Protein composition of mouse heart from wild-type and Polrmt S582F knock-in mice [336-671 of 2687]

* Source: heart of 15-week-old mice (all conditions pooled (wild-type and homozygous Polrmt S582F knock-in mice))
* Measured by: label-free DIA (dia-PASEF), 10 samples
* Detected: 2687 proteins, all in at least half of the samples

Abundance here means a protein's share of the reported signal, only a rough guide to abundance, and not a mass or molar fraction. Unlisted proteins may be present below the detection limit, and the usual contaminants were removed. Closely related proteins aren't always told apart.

gene	description	amount (%)
Capza2	F-actin-capping protein subunit alpha-2	0.033
Pcca	Propionyl-CoA carboxylase alpha chain, mitochondrial	0.033
Timm8a1	Mitochondrial import inner membrane translocase subunit Tim8 A	0.032
Ca2	Carbonic anhydrase 2	0.032
Cat	Catalase	0.032
Ugp2	UTP--glucose-1-phosphate uridylyltransferase	0.032
Rpl22	Large ribosomal subunit protein eL22	0.032
H1-0	Histone H1.0	0.032
Stip1	Stress-induced-phosphoprotein 1	0.032
Psmb6	Proteasome subunit beta type-6	0.032
Aifm1	Apoptosis-inducing factor 1, mitochondrial	0.032
Ndufa1	NADH dehydrogenase [ubiquinone] 1 alpha subcomplex subunit 1	0.032
Slc25a12	Electrogenic aspartate/glutamate antiporter SLC25A12, mitochondrial	0.032
Sptan1	Spectrin alpha chain, non-erythrocytic 1	0.032
Hrg	Histidine-rich glycoprotein	0.031
Cox7c	Cytochrome c oxidase subunit 7C, mitochondrial	0.031
Lrpprc	Leucine-rich PPR motif-containing protein, mitochondrial	0.03
Ethe1	Persulfide dioxygenase ETHE1, mitochondrial	0.03
Lonp1	Lon protease homolog, mitochondrial	0.03
Ndufa12	NADH dehydrogenase [ubiquinone] 1 alpha subcomplex subunit 12	0.03
Fgg	Fibrinogen gamma chain	0.03
Glrx5	Glutaredoxin-related protein 5, mitochondrial	0.03
Ywhaz	14-3-3 protein zeta/delta	0.03
Hmgb1	High mobility group protein B1	0.03
Rps29	Small ribosomal subunit protein uS14	0.029
Sorbs2	Sorbin and SH3 domain-containing protein 2	0.029
Rpl12	Large ribosomal subunit protein uL11	0.029
Rps12	Small ribosomal subunit protein eS12	0.028
Spr	Sepiapterin reductase	0.028
Acadsb	Short/branched chain specific acyl-CoA dehydrogenase, mitochondrial	0.028
Q8VE95	UPF0598 protein C8orf82 homolog	0.028
Auh	Methylglutaconyl-CoA hydratase, mitochondrial	0.028
Apoc1	Apolipoprotein C-I	0.028
Acp1	Low molecular weight phosphotyrosine protein phosphatase	0.028
Serpinh1	Serpin H1	0.027
Ran	GTP-binding nuclear protein Ran	0.027
Mcee	Methylmalonyl-CoA epimerase, mitochondrial	0.027
Nedd8	Ubiquitin-like protein NEDD8	0.027
Abcb6	ATP-binding cassette sub-family B member 6	0.027
Ndufb3	NADH dehydrogenase [ubiquinone] 1 beta subcomplex subunit 3	0.027
Mccc2	Methylcrotonoyl-CoA carboxylase beta chain, mitochondrial	0.027
Mrpl12	Large ribosomal subunit protein bL12m	0.027
Ppib	Peptidyl-prolyl cis-trans isomerase B	0.027
Igkc	Immunoglobulin kappa constant	0.027
Hnrnph1	Heterogeneous nuclear ribonucleoprotein H	0.027
Gyg1	Glycogenin-1	0.027
Eef1g	Elongation factor 1-gamma	0.027
Isca2	Iron-sulfur cluster assembly 2 homolog, mitochondrial	0.027
Coq3	Ubiquinone biosynthesis O-methyltransferase, mitochondrial	0.027
Sorbs1	Sorbin and SH3 domain-containing protein 1	0.026
Rps20	Small ribosomal subunit protein uS10	0.026
Slc25a13	Electrogenic aspartate/glutamate antiporter SLC25A13, mitochondrial	0.026
Naca	Nascent polypeptide-associated complex subunit alpha, muscle-specific form	0.026
Lypla1	Acyl-protein thioesterase 1	0.026
Gcdh	Glutaryl-CoA dehydrogenase, mitochondrial	0.026
Ppa1	Inorganic pyrophosphatase	0.026
Hdhd2	Haloacid dehalogenase-like hydrolase domain-containing protein 2	0.025
Clu	Clusterin	0.025
Pgam1	Phosphoglycerate mutase 1	0.025
Tuba4a	Tubulin alpha-4A chain	0.025
Phpt1	14 kDa phosphohistidine phosphatase	0.025
Apoe	Apolipoprotein E	0.025
Hnrnpa2b1	Heterogeneous nuclear ribonucleoproteins A2/B1	0.025
Rpsa	Small ribosomal subunit protein uS2	0.025
Ndufb7	NADH dehydrogenase [ubiquinone] 1 beta subcomplex subunit 7	0.025
Pdpr	Pyruvate dehydrogenase phosphatase regulatory subunit, mitochondrial	0.025
Pcbp1	Poly(rC)-binding protein 1	0.025
Grpel1	GrpE protein homolog 1, mitochondrial	0.024
Ndufb1	NADH dehydrogenase [ubiquinone] 1 beta subcomplex subunit 1	0.024
Actn4	Alpha-actinin-4	0.024
Plec	Plectin	0.024
Ablim1	Actin-binding LIM protein 1	0.024
Fahd2a	Oxaloacetate tautomerase Fahd2a, mitochondrial	0.024
Uba1	Ubiquitin-like modifier-activating enzyme 1	0.024
Slc4a1	Band 3 anion transport protein	0.024
Syncrip	Heterogeneous nuclear ribonucleoprotein Q	0.024
Pgls	6-phosphogluconolactonase	0.024
Tln1	Talin-1	0.024
Sptbn1	Spectrin beta chain, non-erythrocytic 1	0.024
Ckb	Creatine kinase B-type	0.024
Coq8a	Atypical kinase COQ8A, mitochondrial	0.024
Pcyt2	Ethanolamine-phosphate cytidylyltransferase	0.024
Acad9	Complex I assembly factor ACAD9, mitochondrial	0.024
Ca1	Carbonic anhydrase 1	0.023
Rpl6	Large ribosomal subunit protein eL6	0.023
Txnl1	Thioredoxin-like protein 1	0.023
Fkbp3	Peptidyl-prolyl cis-trans isomerase FKBP3	0.023
P4hb	Protein disulfide-isomerase	0.023
Bckdha	2-oxoisovalerate dehydrogenase subunit alpha, mitochondrial	0.023
Esd	S-formylglutathione hydrolase	0.023
Cavin2	Caveolae-associated protein 2	0.023
Micos13	MICOS complex subunit MIC13	0.023
Chchd2	Coiled-coil-helix-coiled-coil-helix domain-containing protein 2	0.022
Acad8	Isobutyryl-CoA dehydrogenase, mitochondrial	0.022
Timm10	Mitochondrial import inner membrane translocase subunit Tim10	0.022
Gnai2	Guanine nucleotide-binding protein G(i) subunit alpha-2	0.022
Rps19	Small ribosomal subunit protein eS19	0.022
Tfam	Transcription factor A, mitochondrial	0.022
Hnrnpab	Heterogeneous nuclear ribonucleoprotein A/B	0.022
Pfn2	Profilin-2	0.022
Ak2	Adenylate kinase 2, mitochondrial	0.022
Map4	Microtubule-associated protein 4	0.022
Txn	Thioredoxin	0.022
Anxa2	Annexin A2	0.022
Rab11b	Ras-related protein Rab-11B	0.022
Txnrd2	Thioredoxin reductase 2, mitochondrial	0.022
Mtch2	Mitochondrial carrier homolog 2	0.022
Pkp2	Plakophilin-2	0.022
Pdia3	Protein disulfide-isomerase A3	0.021
Calr	Calreticulin	0.021
H1-5	Histone H1.5	0.021
Dpysl2	Dihydropyrimidinase-related protein 2	0.021
Apip	Methylthioribulose-1-phosphate dehydratase	0.021
Trim28	Transcription intermediary factor 1-beta	0.021
Acyp1	Acylphosphatase-1	0.021
Nutf2	Nuclear transport factor 2	0.021
Psmc6	26S proteasome regulatory subunit 10B	0.021
Oat	Ornithine aminotransferase, mitochondrial	0.02
Smyd1	Histone-lysine N-methyltransferase Smyd1	0.02
Mlip	Muscular LMNA-interacting protein	0.02
Nsfl1c	NSFL1 cofactor p47	0.02
Glod4	Glyoxalase domain-containing protein 4	0.02
Gdi2	Rab GDP dissociation inhibitor beta	0.02
Cps1	Carbamoyl-phosphate synthase [ammonia], mitochondrial	0.02
Ehd2	EH domain-containing protein 2	0.02
Ndufb8	NADH dehydrogenase [ubiquinone] 1 beta subcomplex subunit 8, mitochondrial	0.02
Bola3	BolA-like protein 3	0.02
Gcsh	Glycine cleavage system H protein, mitochondrial	0.02
Tagln2	Transgelin-2	0.02
Gda	Guanine deaminase	0.02
Hk2	Hexokinase-2	0.02
Psma5	Proteasome subunit alpha type-5	0.02
Cmpk1	UMP-CMP kinase	0.019
Rpl11	Large ribosomal subunit protein uL5	0.019
Cfl1	Cofilin-1	0.019
Isg15	Ubiquitin-like protein ISG15	0.019
Opa1	Dynamin-like GTPase OPA1, mitochondrial	0.019
Fkbp4	Peptidyl-prolyl cis-trans isomerase FKBP4	0.019
Psma6	Proteasome subunit alpha type-6	0.019
Mmut	Methylmalonyl-CoA mutase, mitochondrial	0.019
Txndc17	Thioredoxin domain-containing protein 17	0.019
Glud1	Glutamate dehydrogenase 1, mitochondrial	0.019
Gsn	Gelsolin	0.019
Hsp90b1	Endoplasmin	0.019
Borcs7	BLOC-1-related complex subunit 7	0.019
Itih4	Inter alpha-trypsin inhibitor, heavy chain 4	0.019
Gpx1	Glutathione peroxidase 1	0.019
Psma1	Proteasome subunit alpha type-1	0.019
Grhpr	Glyoxylate reductase/hydroxypyruvate reductase	0.019
Wdr1	WD repeat-containing protein 1	0.019
Stub1	E3 ubiquitin-protein ligase CHIP	0.019
Ola1	Obg-like ATPase 1	0.019
Klhl40	Kelch-like protein 40	0.018
Fhl1	Four and a half LIM domains protein 1	0.018
Idh1	Isocitrate dehydrogenase [NADP] cytoplasmic	0.018
Fetub	Fetuin-B	0.018
Apoo	MICOS complex subunit Mic26	0.018
Ak4	Adenylate kinase 4, mitochondrial	0.018
Fah	Fumarylacetoacetase	0.018
Mecr	Enoyl-[acyl-carrier-protein] reductase, mitochondrial	0.018
Plin4	Perilipin-4	0.018
Akr7a2	Aflatoxin B1 aldehyde reductase member 2	0.018
Nit2	Omega-amidase NIT2	0.018
H2az1/H2az2	Histone H2A.Z	0.018
Dusp3	Dual specificity protein phosphatase 3	0.018
Pf4	Platelet factor 4	0.018
Adprhl1	Inactive ADP-ribosyltransferase ARH2	0.018
Usp14	Ubiquitin carboxyl-terminal hydrolase 14	0.018
Rps4x	Small ribosomal subunit protein eS4	0.018
Tpm3	Tropomyosin alpha-3 chain	0.018
Hspb2	Heat shock protein beta-2	0.018
Pfkp	ATP-dependent 6-phosphofructokinase, platelet type	0.017
Cdh13	Cadherin-13	0.017
Myl12b	Myosin regulatory light chain 12B	0.017
Cbr1	Carbonyl reductase [NADPH] 1	0.017
Gstk1	Glutathione S-transferase kappa 1	0.017
Apoh	Beta-2-glycoprotein 1	0.017
Rpl18	Large ribosomal subunit protein eL18	0.017
Tns1	Tensin-1	0.017
Isoc2a	Isochorismatase domain-containing protein 2A	0.017
Tbca	Tubulin-specific chaperone A	0.017
Prkar1a	cAMP-dependent protein kinase type I-alpha regulatory subunit	0.017
Lyrm4	LYR motif-containing protein 4	0.017
Gatc	Glutamyl-tRNA(Gln) amidotransferase subunit C, mitochondrial	0.017
Qdpr	Dihydropteridine reductase	0.017
Rpl23a	Large ribosomal subunit protein uL23	0.017
Taco1	Translational activator of cytochrome c oxidase 1	0.017
Coa6	Cytochrome c oxidase assembly factor 6 homolog	0.017
Rmdn1	Regulator of microtubule dynamics protein 1	0.017
Bckdhb	2-oxoisovalerate dehydrogenase subunit beta, mitochondrial	0.017
Me3	NADP-dependent malic enzyme, mitochondrial	0.017
Eef1b	Elongation factor 1-beta	0.017
Bpgm	Bisphosphoglycerate mutase	0.017
Aldh1a1	Aldehyde dehydrogenase 1A1	0.017
Lrpap1	Alpha-2-macroglobulin receptor-associated protein	0.017
Akr1b8	Aldose reductase-related protein 2	0.017
Ces1d	Carboxylesterase 1D	0.017
Rpl14	Large ribosomal subunit protein eL14	0.017
Atp1b1	Sodium/potassium-transporting ATPase subunit beta-1	0.016
Ptgr2	Prostaglandin reductase 2	0.016
Abhd11	sn-1-specific diacylglycerol lipase ABHD11	0.016
Fau	Ubiquitin-like FUBI-ribosomal protein eS30 fusion protein	0.016
Ptms	Parathymosin	0.016
Eif5a	Eukaryotic translation initiation factor 5A-1	0.016
Dglucy	D-glutamate cyclase, mitochondrial	0.016
Ambp	Protein AMBP	0.016
Pafah1b2	Platelet-activating factor acetylhydrolase IB subunit alpha2	0.016
Ppp1r14c	Protein phosphatase 1 regulatory subunit 14C	0.016
Eprs1	Bifunctional glutamate/proline--tRNA ligase	0.016
Echdc3	Enoyl-CoA hydratase domain-containing protein 3, mitochondrial	0.016
Iba57	Iron-sulfur cluster assembly factor IBA57, mitochondrial	0.016
Plin3	Perilipin-3	0.016
Psap	Prosaposin	0.016
Pfkl	ATP-dependent 6-phosphofructokinase, liver type	0.016
Rps10	Small ribosomal subunit protein eS10	0.016
Tkt	Transketolase	0.016
Rps8	Small ribosomal subunit protein eS8	0.016
Bola2	BolA-like protein 2	0.016
Lpl	Lipoprotein lipase	0.016
Dcn	Decorin	0.016
Dnm1l	Dynamin-1-like protein	0.016
Ppp2r1a	Serine/threonine-protein phosphatase 2A 65 kDa regulatory subunit A alpha isoform	0.016
Cox6a1	Cytochrome c oxidase subunit 6A1, mitochondrial	0.016
St13	Hsc70-interacting protein	0.016
Msra	Mitochondrial peptide methionine sulfoxide reductase	0.016
Vtn	Vitronectin	0.015
Pacsin2	Protein kinase C and casein kinase substrate in neurons protein 2	0.015
Arpc3	Actin-related protein 2/3 complex subunit 3	0.015
Gmpr	GMP reductase 1	0.015
Timm9	Mitochondrial import inner membrane translocase subunit Tim9	0.015
Vapb	Vesicle-associated membrane protein-associated protein B	0.015
Ppat	Amidophosphoribosyltransferase	0.015
Srsf2	Serine/arginine-rich splicing factor 2	0.015
Adh5	Alcohol dehydrogenase class-3	0.015
Hsp90aa1	Heat shock protein HSP 90-alpha	0.015
Srsf6	Serine/arginine-rich splicing factor 6	0.015
Fth1	Ferritin heavy chain	0.015
Bsg	Basigin	0.015
Rps28	Small ribosomal subunit protein eS28	0.015
Hagh	Hydroxyacylglutathione hydrolase, mitochondrial	0.015
Jup	Junction plakoglobin	0.015
Adhfe1	Hydroxyacid-oxoacid transhydrogenase, mitochondrial	0.015
Nqo2	Ribosyldihydronicotinamide dehydrogenase [quinone]	0.015
Gfer	FAD-linked sulfhydryl oxidase ALR	0.015
Ctsb	Cathepsin B	0.015
Cfh	Complement factor H	0.015
H2ac20/Hist2h2aa1	Histone H2A type 2-C	0.015
P01644	Ig kappa chain V-V region HP R16.7	0.015
Fabp5	Fatty acid-binding protein 5	0.015
S100a13	Protein S100-A13	0.015
Rps16	Small ribosomal subunit protein uS9	0.015
Ptges3	Prostaglandin E synthase 3	0.015
Crip1	Cysteine-rich protein 1	0.015
Coq7	NADPH-dependent 3-demethoxyubiquinone 3-hydroxylase, mitochondrial	0.015
Cmbl	Carboxymethylenebutenolidase homolog	0.015
Rps25	Small ribosomal subunit protein eS25	0.014
Nudt2	Bis(5'-nucleosyl)-tetraphosphatase [asymmetrical]	0.014
Ube2v1	Ubiquitin-conjugating enzyme E2 variant 1	0.014
Ptpn11	Tyrosine-protein phosphatase non-receptor type 11	0.014
Gpd1	Glycerol-3-phosphate dehydrogenase [NAD(+)], cytoplasmic	0.014
Mpc2	Mitochondrial pyruvate carrier 2	0.014
Uchl3	Ubiquitin carboxyl-terminal hydrolase isozyme L3	0.014
Fahd1	Oxaloacetate tautomerase FAHD1, mitochondrial	0.014
Rtn4ip1	NAD(P)H oxidoreductase RTN4IP1, mitochondrial	0.014
Ighm	Immunoglobulin heavy constant mu	0.014
Plpbp	Pyridoxal phosphate homeostasis protein	0.014
Dsp	Desmoplakin	0.014
Nampt	Nicotinamide phosphoribosyltransferase	0.014
Gsta3	Glutathione S-transferase A3	0.014
Dut	Deoxyuridine 5'-triphosphate nucleotidohydrolase	0.014
Ndufaf3	NADH dehydrogenase [ubiquinone] 1 alpha subcomplex assembly factor 3	0.014
Col15a1	Collagen alpha-1(XV) chain	0.014
Cuta	Protein CutA	0.014
Dnpep	Aspartyl aminopeptidase	0.014
Fdxr	NADPH:adrenodoxin oxidoreductase, mitochondrial	0.014
Cfb	Complement factor B	0.014
Cbr4	3-oxoacyl-[acyl-carrier-protein] reductase	0.014
Pdk2	[Pyruvate dehydrogenase (acetyl-transferring)] kinase isozyme 2, mitochondrial	0.014
Ccs	Copper chaperone for superoxide dismutase	0.014
Ncl	Nucleolin	0.014
Flnb	Filamin-B	0.014
Bzw2	eIF5-mimic protein 1	0.014
Cp	Ceruloplasmin	0.014
Gnb2	Guanine nucleotide-binding protein G(I)/G(S)/G(T) subunit beta-2	0.014
Psma7	Proteasome subunit alpha type-7	0.014
Gfm1	Elongation factor G, mitochondrial	0.014
Rab1b	Ras-related protein Rab-1B	0.014
Cd36	Platelet glycoprotein 4	0.014
Atp5mk	ATP synthase F(0) complex subunit k, mitochondrial	0.013
Pnp	Purine nucleoside phosphorylase	0.013
Nexn	Nexilin	0.013
Atic	Bifunctional purine biosynthesis protein ATIC	0.013
Psmc3	26S proteasome regulatory subunit 6A	0.013
Cpt1b	Carnitine O-palmitoyltransferase 1, muscle isoform	0.013
Cct3	T-complex protein 1 subunit gamma	0.013
Iars2	Isoleucine--tRNA ligase, mitochondrial	0.013
Rps7	Small ribosomal subunit protein eS7	0.013
Cox7a2	Cytochrome c oxidase subunit 7A2, mitochondrial	0.013
Myl1	Myosin light chain 1/3, skeletal muscle isoform	0.013
Srsf3	Serine/arginine-rich splicing factor 3	0.013
Tln2	Talin-2	0.013
Tom1	Target of Myb1 membrane trafficking protein	0.013
Dynlt3	Dynein light chain Tctex-type 3	0.013
Gpx4	Phospholipid hydroperoxide glutathione peroxidase GPX4	0.013
Synpo2l	Synaptopodin 2-like protein	0.013
Cct8	T-complex protein 1 subunit theta	0.013
Tpt1	Translationally-controlled tumor protein	0.013
Ndufb6	NADH dehydrogenase [ubiquinone] 1 beta subcomplex subunit 6	0.013
Dctn2	Dynactin subunit 2	0.013
Hspa4	Heat shock 70 kDa protein 4	0.013
Arpc5l	Actin-related protein 2/3 complex subunit 5-like protein	0.013
Vdac3	Non-selective voltage-gated ion channel VDAC3	0.013
Rack1	Small ribosomal subunit protein RACK1	0.013
Rpl13	Large ribosomal subunit protein eL13	0.013
Fam136a	Protein FAM136A	0.013
Prxl2b	Prostamide/prostaglandin F synthase	0.013
Sh3bgrl	Adapter Sh3bgrl	0.013
Aco1	Cytoplasmic aconitate hydratase	0.013
Taldo1	Transaldolase	0.013
Cltc	Clathrin heavy chain 1	0.013
Cap1	Adenylyl cyclase-associated protein 1	0.013
Ehd4	EH domain-containing protein 4	0.013
Lama2	Laminin subunit alpha-2	0.013
Serbp1	SERPINE1 mRNA-binding protein 1	0.013
Dynlrb1	Dynein light chain roadblock-type 1	0.013
Suox	Sulfite oxidase, mitochondrial	0.012
Hnrnpd	Heterogeneous nuclear ribonucleoprotein D0	0.012
Adss1	Adenylosuccinate synthetase isozyme 1	0.012
C8g	Complement component C8 gamma chain	0.012
Pmm2	Phosphomannomutase 2	0.012
Cnpy2	Protein canopy homolog 2	0.012
F13a1	Coagulation factor XIII A chain	0.012
Pc	Pyruvate carboxylase, mitochondrial	0.012
Ptgr3	Prostaglandin reductase-3	0.012
Cpq	Carboxypeptidase Q	0.012
Ssbp1	Single-stranded DNA-binding protein, mitochondrial	0.012